**Arabidopsis thaliana Vacuolar-sorting receptor 6 (VSR6)**

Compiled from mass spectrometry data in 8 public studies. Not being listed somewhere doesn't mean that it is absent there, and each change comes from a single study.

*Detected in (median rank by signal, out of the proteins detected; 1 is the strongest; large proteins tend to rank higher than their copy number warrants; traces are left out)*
- root — no. 2100 of 6600 (3 studies, 1300 to 4100)

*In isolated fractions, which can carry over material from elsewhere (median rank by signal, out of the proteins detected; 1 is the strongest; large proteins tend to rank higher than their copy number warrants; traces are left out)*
- seed, monosomes — no. 350 of 6300 (1 study)
- seed, polysomes — no. 820 of 5300 (1 study)
- cultured cells, clathrin-coated vesicles — no. 970 of 3400 (1 study)

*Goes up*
- ciaf1-1 mutant vs wild type Col-0 [leaves of mature rosette of Arabidopsis thaliana]: 2x (n=2)
- pNHP1 line vs wild type [leaves of 28-day-old Arabidopsis thaliana plants]: 24x (n=3)
- pNHP2 line vs wild type [leaves of 28-day-old Arabidopsis thaliana plants]: 25x (n=3)
- Cvi-0 vs Col-0, imbibed seeds, monosomal fraction [seeds of Arabidopsis thaliana accession Cvi-0 vs seeds of Arabidopsis thaliana accession Col-0]: 1.9x (n=3)

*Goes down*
- imbibed (48 h) vs after-ripened seeds, monosomal fraction [seeds of Arabidopsis thaliana accession Col-0]: 3x (n=3)
- nitrogen starvation vs control with nitrogen, in atg5 knockout [Arabidopsis thaliana plants]: quantified only in atg5 control (n=4)